== Grb7 (Growth factor receptor-bound protein 7) in Rattus norvegicus ==

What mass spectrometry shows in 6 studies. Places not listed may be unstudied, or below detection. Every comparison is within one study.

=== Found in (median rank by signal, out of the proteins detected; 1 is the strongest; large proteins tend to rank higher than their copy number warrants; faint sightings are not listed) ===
• INS-1E cells	#2500 of 10000 (1 study)
• INS-1 cells	#2100 of 5000 (1 study)
• INS-1 832/13 cells	#1900 of 3200 (1 study)
• liver	#3500 of 5900 (2 studies, 2800 to 4200)

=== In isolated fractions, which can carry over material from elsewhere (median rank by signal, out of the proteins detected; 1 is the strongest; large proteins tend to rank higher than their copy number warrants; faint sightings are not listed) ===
• INS-1E cells, cytoplasm	#1500 of 6800 (1 study)

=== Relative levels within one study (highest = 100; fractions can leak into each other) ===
• fractions of INS-1E cells: cytoplasm 100, whole 48, membranes 25, nucleus 14

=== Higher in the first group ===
• ATG5 knockout vs wild type [rat PC12 cells (total cell lysate)]: 2.3× (n=3)

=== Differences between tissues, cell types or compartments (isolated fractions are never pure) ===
• cytoplasm vs total lysate [Rattus norvegicus INS-1E cells]: 1.6× higher (n=3)
• membrane fraction vs total lysate [Rattus norvegicus INS-1E cells]: 2.3× lower (n=3)
• nucleus vs total lysate [Rattus norvegicus INS-1E cells]: 3.6× lower (n=3)